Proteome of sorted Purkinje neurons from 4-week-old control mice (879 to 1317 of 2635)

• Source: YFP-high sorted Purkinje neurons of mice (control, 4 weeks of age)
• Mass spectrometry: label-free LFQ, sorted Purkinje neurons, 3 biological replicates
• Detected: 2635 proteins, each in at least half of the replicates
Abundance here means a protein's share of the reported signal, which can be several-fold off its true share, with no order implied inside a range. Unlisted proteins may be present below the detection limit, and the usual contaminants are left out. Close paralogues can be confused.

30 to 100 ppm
Gene	Protein name
Ablim1	Actin-binding LIM protein 1
Ablim2	Actin-binding LIM protein 2
Ablim3	Actin-binding LIM protein 3
Acaa1a/Acaa1b	3-ketoacyl-CoA thiolase A, peroxisomal
Acadl	Long-chain specific acyl-CoA dehydrogenase, mitochondrial
Acadm	Medium-chain specific acyl-CoA dehydrogenase, mitochondrial
Acadvl	Very long-chain specific acyl-CoA dehydrogenase, mitochondrial
Acat2	Acetyl-CoA acetyltransferase, cytosolic
Aco1	Cytoplasmic aconitate hydratase
Acot2	Acyl-coenzyme A thioesterase 2, mitochondrial
Acot9/Acot10	Acyl-coenzyme A thioesterase 9, mitochondrial
Acsf3	Malonate--CoA ligase ACSF3, mitochondrial
Actr1b	Beta-centractin
Acyp1	Acylphosphatase-1
Adam23	Disintegrin and metalloproteinase domain-containing protein 23
Adap1	ArfGAP with dual PH domains 1
Add2	Beta-adducin
Ado	2-aminoethanethiol dioxygenase
Aimp1	Aminoacyl tRNA synthase complex-interacting multifunctional protein 1
Ak3	GTP:AMP phosphotransferase AK3, mitochondrial
Akr7a2	Aflatoxin B1 aldehyde reductase member 2
Aldh3a2	Aldehyde dehydrogenase family 3 member A2
Aldh4a1	Delta-1-pyrroline-5-carboxylate dehydrogenase, mitochondrial
Aldh7a1	Alpha-aminoadipic semialdehyde dehydrogenase
Alg2	Alpha-1,3/1,6-mannosyltransferase ALG2
Amotl2	Angiomotin-like protein 2
Ank3	Ankyrin 3, epithelial
Anln	Anillin
Anp32a/Anp32c	Acidic leucine-rich nuclear phosphoprotein 32 family member A
Ap2s1	AP-2 complex subunit sigma
Ap3b2	AP-3 complex subunit beta-2
Ap3d1	AP-3 complex subunit delta-1
Aplp2	Amyloid beta precursor like protein 2
Apoe	Apolipoprotein E
Apool	MICOS complex subunit Mic27
Arf5	ADP-ribosylation factor 5
Arhgap26	Rho GTPase-activating protein 26
Arl3	ADP-ribosylation factor-like protein 3
Arl8b	ADP-ribosylation factor-like protein 8B
Arpc3	Actin-related protein 2/3 complex subunit 3
Arpc5	Actin-related protein 2/3 complex subunit 5
Asah1	Acid ceramidase
Aspa	Aspartoacylase
Atad1	Outer mitochondrial transmembrane helix translocase
Atcay	Caytaxin
Atg3	Ubiquitin-like-conjugating enzyme ATG3
Atic	Bifunctional purine biosynthesis protein ATIC
Atp1b3	Sodium/potassium-transporting ATPase subunit beta-3
Atp2c1	Calcium-transporting ATPase type 2C member 1
Atp5mj	ATP synthase F(0) complex subunit j, mitochondrial
Atp6v0c	V-type proton ATPase 16 kDa proteolipid subunit c
Atp8a1	Phospholipid-transporting ATPase IA
Atp8b4	Phospholipid-transporting ATPase
B3gat3	Galactosylgalactosylxylosylprotein 3-beta-glucuronosyltransferase 3
Baiap2	BAR/IMD domain-containing adapter protein 2
Bcr	Breakpoint cluster region protein
Blvrb	Flavin reductase (NADPH)
Bpnt2	Golgi-resident adenosine 3',5'-bisphosphate 3'-phosphatase
Brk1	Protein BRICK1
C1qb	Complement C1q subcomponent subunit B
Ca4	Carbonic anhydrase 4
Cabin1	Calcineurin-binding protein cabin-1
Cacna1a	Voltage-dependent P/Q-type calcium channel subunit alpha-1A
Cacna2d1	Voltage-dependent calcium channel subunit alpha-2/delta-1
Cadm4	Cell adhesion molecule 4
Camk2g	Calcium/calmodulin-dependent protein kinase type II subunit gamma
Cand1	Cullin-associated NEDD8-dissociated protein 1
Capn2	Calpain-2 catalytic subunit
Capza1	F-actin-capping protein subunit alpha-1
Cask	Peripheral plasma membrane protein CASK
Caskin1	Caskin-1
Cbln1	Cerebellin-1
Cbr4	3-oxoacyl-[acyl-carrier-protein] reductase
Ccdc88a	Girdin
Cd47	Leukocyte surface antigen CD47
Cdc37	Hsp90 co-chaperone Cdc37
Cdc42bpb	Serine/threonine-protein kinase MRCK beta
Cdk5	Cyclin-dependent kinase 5
Cenpv	Centromere protein V
Cep76	Centrosomal protein of 76 kDa
Chchd2	Coiled-coil-helix-coiled-coil-helix domain-containing protein 2
Chid1	Chitinase domain-containing protein 1
Ckap5	Cytoskeleton-associated protein 5
Clasp2	CLIP-associating protein 2
Clic4	Chloride intracellular channel protein 4
Clmn	Calmin
Clpp	ATP-dependent Clp protease proteolytic subunit, mitochondrial
Clpx	ATP-dependent clpX-like chaperone, mitochondrial
Clvs1	Clavesin-1
Cnpy2	Protein canopy homolog 2
Cnrip1	CB1 cannabinoid receptor-interacting protein 1
Coa3	Cytochrome c oxidase assembly factor 3 homolog, mitochondrial
Col18a1	Collagen alpha-1(XVIII) chain
Col6a3	Collagen, type VI, alpha 3
Coq8a	Atypical kinase COQ8A, mitochondrial
Coq9	Ubiquinone biosynthesis protein COQ9, mitochondrial
Cotl1	Coactosin-like protein
Cpne9	Copine-9
Cpox	Oxygen-dependent coproporphyrinogen-III oxidase, mitochondrial
Creld1	Protein disulfide isomerase Creld1
Csde1	Cold shock domain-containing protein E1
Ctnna2	Catenin alpha-2
Ctnnd2	Catenin delta-2
Ctsb	Cathepsin B
Cuta	Protein CutA
Dagla	Diacylglycerol lipase-alpha
Dbnl	Drebrin-like protein
Dbt	Lipoamide acyltransferase component of branched-chain alpha-keto acid dehydrogenase complex, mitochondrial
Dctn3	Dynactin subunit 3
Ddt	D-dopachrome decarboxylase
Ddx1	ATP-dependent RNA helicase DDX1
Depdc5	GATOR1 complex protein DEPDC5
Dgkg	Diacylglycerol kinase gamma
Dgkh	Diacylglycerol kinase eta
Dip2b	Disco-interacting protein 2 homolog B
Dipk2a	Divergent protein kinase domain 2A
Dnaja1	DnaJ homolog subfamily A member 1
Dnajb11	DnaJ homolog subfamily B member 11
Dnajb2	DnaJ homolog subfamily B member 2
Dnajc11	DnaJ homolog subfamily C member 11
Dnajc3	DnaJ homolog subfamily C member 3
Dnajc6	Auxilin
Dpp10	Inactive dipeptidyl peptidase 10
Dtna	Dystrobrevin alpha
Dusp3	Dual specificity protein phosphatase 3
Dync1li1	Cytoplasmic dynein 1 light intermediate chain 1
Eef1g	Elongation factor 1-gamma
Efhd2	EF-hand domain-containing protein D2
Ehd3	EH domain-containing protein 3
Eif5a/Eif5a2	Eukaryotic translation initiation factor 5A-1
Elapor2	Endosome/lysosome-associated apoptosis and autophagy regulator family member 2
Eloc	Elongin-C
Emc3	ER membrane protein complex subunit 3
Emc7	Endoplasmic reticulum membrane protein complex subunit 7
Endod1	Endonuclease domain-containing 1 protein
Endog	Endonuclease G, mitochondrial
Enpp6	Glycerophosphocholine cholinephosphodiesterase ENPP6
Epdr1	Mammalian ependymin-related protein 1
Eprs1	Bifunctional glutamate/proline--tRNA ligase
Erlec1	Endoplasmic reticulum lectin 1
Ethe1	Persulfide dioxygenase ETHE1, mitochondrial
Exog	Nuclease EXOG, mitochondrial
Fam131b	Protein FAM131B
Fam136a	Protein FAM136A
Farsa	Phenylalanine--tRNA ligase alpha subunit
Fat2	Protocadherin Fat 2
Flna	Filamin-A
Fn1	Fibronectin
Fnbp1	Formin-binding protein 1
Frrs1l	DOMON domain-containing protein FRRS1L
Fut8	Alpha-(1,6)-fucosyltransferase
G3bp2	Ras GTPase-activating protein-binding protein 2
Gabbr2	Gamma-aminobutyric acid type B receptor subunit 2
Gad1	Glutamate decarboxylase 1
Gars1	Glycine--tRNA ligase
Gdap1	Ganglioside-induced differentiation-associated protein 1
Gdpd1	Lysophospholipase D GDPD1
Get3	ATPase GET3
Gfm1	Elongation factor G, mitochondrial
Gltp	Glycolipid transfer protein
Gnai2	Guanine nucleotide-binding protein G(i) subunit alpha-2
Gnas	Guanine nucleotide-binding protein G(s) subunit alpha isoforms short
Gnb4	Guanine nucleotide-binding protein subunit beta-4
Gnb5	Guanine nucleotide-binding protein subunit beta-5
Gng13	Guanine nucleotide-binding protein G(I)/G(S)/G(O) subunit gamma-13
Golga2	Golgin subfamily A member 2
Gphn	Gephyrin
Gpr158	Metabotropic glycine receptor
Gpsm1	G-protein-signaling modulator 1
Gpx1	Glutathione peroxidase 1
Gpx4	Phospholipid hydroperoxide glutathione peroxidase GPX4
Grb2	Growth factor receptor-bound protein 2
Gria2	Glutamate receptor 2
Grid2ip	Delphilin
Gripap1	GRIP1-associated protein 1
Grm4	Metabotropic glutamate receptor 4
Gsk3b	Glycogen synthase kinase-3 beta
H1-1	Histone H1.1
H1-3	Histone H1.3
H2-D1	H-2 class I histocompatibility antigen, D-B alpha chain
H2bc26	Histone H2B type 3-B
Hdhd2	Haloacid dehalogenase-like hydrolase domain-containing protein 2
Higd1a	HIG1 domain family member 1A, mitochondrial
Hmgb1	High mobility group protein B1
Hmox2	Heme oxygenase 2
Hnrnpc	Heterogeneous nuclear ribonucleoproteins C1/C2
Hnrnpl	Heterogeneous nuclear ribonucleoprotein L
Hsd17b12	Very-long-chain 3-oxoacyl-CoA reductase
Hsd17b8	(3R)-3-hydroxyacyl-CoA dehydrogenase
Idh2	Isocitrate dehydrogenase [NADP], mitochondrial
Igfbp6	Insulin-like growth factor-binding protein 6
Inpp1	Inositol polyphosphate 1-phosphatase
Isca1	Iron-sulfur cluster assembly 1 homolog, mitochondrial
Isca2	Iron-sulfur cluster assembly 2 homolog, mitochondrial
Itm2b	Integral membrane protein 2B
Itpa	Inosine triphosphate pyrophosphatase
Itpka	Inositol-trisphosphate 3-kinase A
Itpr3	Inositol 1,4,5-trisphosphate-gated calcium channel ITPR3
Itsn1	Intersectin-1
Kbtbd11	Kelch repeat and BTB domain-containing protein 11
Kcna1	Potassium voltage-gated channel subfamily A member 1
Kcnab2	Voltage-gated potassium channel subunit beta-2
Kctd8	BTB/POZ domain-containing protein KCTD8
Kif1a	Kinesin-like protein KIF1A
Kif21a	Kinesin-like protein KIF21A
Kif2a	Kinesin-like protein KIF2A
Kif3c	Kinesin-like protein KIF3C
Kif5b	Kinesin-1 heavy chain
Lars1	Leucine--tRNA ligase, cytoplasmic
Lin7c	Protein lin-7 homolog C
Lman1	Protein ERGIC-53
Lpgat1	Acyl-CoA:lysophosphatidylglycerol acyltransferase 1
Lrp1	Prolow-density lipoprotein receptor-related protein 1
Lsamp	Limbic system-associated membrane protein
Macf1	Microtubule-actin cross-linking factor 1, isoforms 1/2/3/4
Macroh2a1	Core histone macro-H2A.1
Madd	MAP kinase-activating death domain protein
Man2a2	Alpha-mannosidase 2x
Map2	Microtubule-associated protein 2
Mapk3	Mitogen-activated protein kinase 3
Mapre3	Microtubule-associated protein RP/EB family member 3
Mars1	Methionine--tRNA ligase, cytoplasmic
Me1	NADP-dependent malic enzyme
Me2	NAD-dependent malic enzyme, mitochondrial
Me3	NADP-dependent malic enzyme, mitochondrial
Mff	Mitochondrial fission factor
Mgll	Monoglyceride lipase
Mlec	Malectin
Mlf2	Myeloid leukemia factor 2
Mmut	Methylmalonyl-CoA mutase, mitochondrial
Mpc1	Mitochondrial pyruvate carrier 1
Mpc2	Mitochondrial pyruvate carrier 2
Mpp1	55 kDa erythrocyte membrane protein
Mpp2	MAGUK p55 subfamily member 2
Mrpl40	Large ribosomal subunit protein mL40
Mrpl46	Large ribosomal subunit protein mL46
Mrps22	Small ribosomal subunit protein mS22
Msrb2	Methionine-R-sulfoxide reductase B2, mitochondrial
Mtcl3	Microtubule cross-linking factor 3
Mthfd1	C-1-tetrahydrofolate synthase, cytoplasmic
Mtpn	Myotrophin
Mtx2	Metaxin-2
Myef2	Myelin expression factor 2
Myh14	Myosin-14
Naxd	ATP-dependent (S)-NAD(P)H-hydrate dehydratase
Naxe	NAD(P)H-hydrate epimerase
Ncdn	Neurochondrin
Ncl	Nucleolin
Ndrg3	Protein NDRG3
Ndufa1	NADH dehydrogenase [ubiquinone] 1 alpha subcomplex subunit 1
Ndufa11	NADH dehydrogenase [ubiquinone] 1 alpha subcomplex subunit 11
Ndufab1	Acyl carrier protein, mitochondrial
Ndufaf2	NADH dehydrogenase [ubiquinone] 1 alpha subcomplex assembly factor 2
Ndufv3	NADH:ubiquinone oxidoreductase core subunit V3
Nedd8	Ubiquitin-like protein NEDD8
Nfu1	NFU1 iron-sulfur cluster scaffold homolog, mitochondrial
Nnt	NAD(P) transhydrogenase, mitochondrial
Nsd3	Histone-lysine N-methyltransferase NSD3
Nsfl1c	NSFL1 cofactor p47
Nt5c	5'(3')-deoxyribonucleotidase, cytosolic type
Ntm	Neurotrimin
Nudc	Nuclear migration protein nudC
Ociad1	OCIA domain-containing protein 1
Ogt	UDP-N-acetylglucosamine--peptide N-acetylglucosaminyltransferase 110 kDa subunit
Ola1	Obg-like ATPase 1
Opa3	Optic atrophy 3 protein homolog
Opcml	Opioid binding protein/cell adhesion molecule-like
Os9	Protein OS-9
Pals2	Protein PALS2
Pam16	Mitochondrial import inner membrane translocase subunit TIM16
Patj	InaD-like protein
Pccb	Propionyl-CoA carboxylase beta chain, mitochondrial
Pde4b	Phosphodiesterase
Pdk3	[Pyruvate dehydrogenase (acetyl-transferring)] kinase isozyme 3, mitochondrial
Pea15	Astrocytic phosphoprotein PEA-15
Pfdn1	Prefoldin subunit 1
Pfdn2	Prefoldin subunit 2
Pfkl	ATP-dependent 6-phosphofructokinase, liver type
Pgls	6-phosphogluconolactonase
Pin1	Peptidyl-prolyl cis-trans isomerase NIMA-interacting 1
Pip4k2a	Phosphatidylinositol 5-phosphate 4-kinase type-2 alpha
Pip4k2c	Phosphatidylinositol 5-phosphate 4-kinase type-2 gamma
Plcb4	Phosphoinositide phospholipase C
Plcl1	Inactive phospholipase C-like protein 1
Plekhd1	Pleckstrin homology domain-containing family D member 1
Plpbp	Pyridoxal phosphate homeostasis protein
Plxnb2	Plexin-B2
Pmpcb	Mitochondrial-processing peptidase subunit beta
Ppa1	Inorganic pyrophosphatase
Ppfia4	Liprin-alpha 4
Ppid	Peptidyl-prolyl cis-trans isomerase D
Ppm1b	Protein phosphatase 1B
Ppm1h	Protein phosphatase 1H
Ppp1cb	Serine/threonine-protein phosphatase PP1-beta catalytic subunit
Ppp1r1b	Protein phosphatase 1 regulatory subunit 1B
Ppp1r7	Protein phosphatase 1 regulatory subunit 7
Ppp1r9b	Neurabin-2
Ppp2r2a	Serine/threonine-protein phosphatase 2A 55 kDa regulatory subunit B alpha isoform
Praf2	PRA1 family protein 2
Prkaca	cAMP-dependent protein kinase catalytic subunit alpha
Prkar1a	cAMP-dependent protein kinase type I-alpha regulatory subunit
Prkca	Protein kinase C alpha type
Prxl2a	Peroxiredoxin-like 2A
Psma3	Proteasome subunit alpha type-3
Psmb1	Proteasome subunit beta type-1
Psmb2	Proteasome subunit beta type-2
Psmb4	Proteasome subunit beta type-4
Psmb5	Proteasome subunit beta type-5
Psmb7	Proteasome subunit beta type-7
Psmc3	26S proteasome regulatory subunit 6A
Psmc4	26S proteasome regulatory subunit 6B
Psmc6	26S proteasome regulatory subunit 10B
Psmd11	26S proteasome non-ATPase regulatory subunit 11
Psmd2	26S proteasome non-ATPase regulatory subunit 2
Ptges2	Prostaglandin E synthase 2
Ptges3	Prostaglandin E synthase 3
Rab39a	Ras-related protein Rab-39A
Rab5a	Ras-related protein Rab-5A
Rab5b	Ras-related protein Rab-5B
Rab6b	Ras-related protein Rab-6B
Ranbp1	Ran-specific GTPase-activating protein
Rap1gds1	Rap1 GTPase-GDP dissociation stimulator 1
Rapgef4	Rap guanine nucleotide exchange factor 4
Rbm14	RNA-binding protein 14
Rbmxl1	RNA binding motif protein, X-linked-like-1
Rdh11	Retinol dehydrogenase 11
Rgs7	Regulator of G-protein signaling 7
Rgs8	Regulator of G-protein signaling 8
Rheb	GTP-binding protein Rheb
Rhob	Rho-related GTP-binding protein RhoB
Rhog	Rho-related GTP-binding protein RhoG
Rims4	Regulating synaptic membrane exocytosis protein 4
Rpl36a	Large ribosomal subunit protein eL42
Rpl38	Large ribosomal subunit protein eL38
Rpl39	Large ribosomal subunit protein eL39
Rps15a	Small ribosomal subunit protein uS8
Rps6ka1	Ribosomal protein S6 kinase alpha-1
Rtcb	RNA-splicing ligase RtcB homolog
Ruvbl1	RuvB-like 1
Ruvbl2	RuvB-like 2
S100b	Protein S100-B
Sacm1l	Phosphatidylinositol-3-phosphatase SAC1
Sars1	Serine--tRNA ligase, cytoplasmic
Sbf1	Myotubularin-related protein 5
Scamp1	Secretory carrier-associated membrane protein 1
Scg2	Secretogranin-2
Scn2a	Sodium channel protein type 2 subunit alpha
Sdf2	Stromal cell-derived factor 2
Sdf2l1	Stromal cell-derived factor 2-like protein 1
Sec62	Translocation protein SEC62
Selenom	Selenoprotein M
Serpinb1a	Leukocyte elastase inhibitor A
Sfpq	Splicing factor, proline- and glutamine-rich
Sh3bgrl3	SH3 domain-binding glutamic acid-rich-like protein 3
Sh3glb1	Endophilin-B1
Shf	Src homology 2 domain containing F
Shmt2	Serine hydroxymethyltransferase, mitochondrial
Slc17a7	Vesicular glutamate transporter 1
Slc25a1	Tricarboxylate transport protein, mitochondrial
Slc25a23	Mitochondrial adenyl nucleotide antiporter SLC25A23
Slc32a1	Vesicular inhibitory amino acid transporter
Slc4a10	Sodium-driven chloride bicarbonate exchanger
Slc6a1	Sodium- and chloride-dependent GABA transporter 1
Slc8a1	Sodium/calcium exchanger 1
Slirp	SRA stem-loop-interacting RNA-binding protein, mitochondrial
Snrpd3	Small nuclear ribonucleoprotein Sm D3
Snx12	Sorting nexin-12
Snx30	Sorting nexin-30
Spock2	Testican-2
Spr	Sepiapterin reductase
Sri	Sorcin
Srsf1	Serine/arginine-rich splicing factor 1
Srsf3	Serine/arginine-rich splicing factor 3
Ssr4	Translocon-associated protein subunit delta
Stmn2	Stathmin-2
Strap	Serine-threonine kinase receptor-associated protein
Strn3	Striatin-3
Stt3b	Dolichyl-diphosphooligosaccharide--protein glycosyltransferase subunit STT3B
Stx7	Syntaxin-7
Syn3	Synapsin-3
Syne1	Nesprin-1
Taco1	Translational activator of cytochrome c oxidase 1
Tagln2	Transgelin-2
Tardbp	TAR DNA-binding protein 43
Tbca	Tubulin-specific chaperone A
Tecr	Very-long-chain enoyl-CoA reductase
Tfam	Transcription factor A, mitochondrial
Tfrc	Transferrin receptor protein 1
Tgfbi	Transforming growth factor-beta-induced protein ig-h3
Tgoln1/Tgoln2	Trans-Golgi network integral membrane protein 1
Thbs4	Thrombospondin-4
Them4	Acyl-coenzyme A thioesterase THEM4
Them6	Protein THEM6
Timm10b	Mitochondrial import inner membrane translocase subunit Tim10 B
Timm29	Mitochondrial import inner membrane translocase subunit Tim29
Timm50	Mitochondrial import inner membrane translocase subunit TIM50
Timm8b	Mitochondrial import inner membrane translocase subunit Tim8 B
Tln2	Talin 2
Tm9sf2	Transmembrane 9 superfamily member 2
Tm9sf3	Transmembrane 9 superfamily member 3
Tm9sf4	Transmembrane 9 superfamily member 4
Tmem163	Transmembrane protein 163
Tmem30a	Cell cycle control protein 50A
Tmx2	Thioredoxin-related transmembrane protein 2
Tmx3	Protein disulfide-isomerase TMX3
Tollip	Toll-interacting protein
Tom1	Target of Myb1 membrane trafficking protein
Tomm22	Mitochondrial import receptor subunit TOM22 homolog
Tomm40	Mitochondrial import receptor subunit TOM40 homolog
Tomm5	Mitochondrial import receptor subunit TOM5 homolog
Tomm6	Mitochondrial import receptor subunit TOM6 homolog
Tpd52l2	Tumor protein D54
Tpm4	Tropomyosin alpha-4 chain
Tpp1	Tripeptidyl-peptidase 1
Tprg1l	Tumor protein p63-regulated gene 1-like protein
Tpt1	Translationally-controlled tumor protein
Treh	Trehalase
Trim2	Tripartite motif-containing protein 2
Trim28	Transcription intermediary factor 1-beta
Trim3	Tripartite motif-containing protein 3
Trio	Triple functional domain protein
Txndc12	Thioredoxin domain-containing protein 12
Txnl1	Thioredoxin-like protein 1
Ube2m	NEDD8-conjugating enzyme Ubc12
Ube2v2	Ubiquitin-conjugating enzyme E2 variant 2
Ubxn6	UBX domain-containing protein 6
Unc13a	Protein unc-13 homolog A
Uqcc2	Ubiquinol-cytochrome c reductase complex assembly factor 2
Vamp1	Vesicle-associated membrane protein 1
Vasp	Vasodilator-stimulated phosphoprotein
Vat1	Synaptic vesicle membrane protein VAT-1 homolog
Vcl	Vinculin
Vldlr	Very low-density lipoprotein receptor
Vps26b	Vacuolar protein sorting-associated protein 26B
Vps35	Vacuolar protein sorting-associated protein 35
Vwa8	von Willebrand factor A domain-containing protein 8
Wdr13	WD repeat-containing protein 13
Wdr37	WD repeat-containing protein 37
Zc2hc1a	Zinc finger C2HC domain-containing protein 1A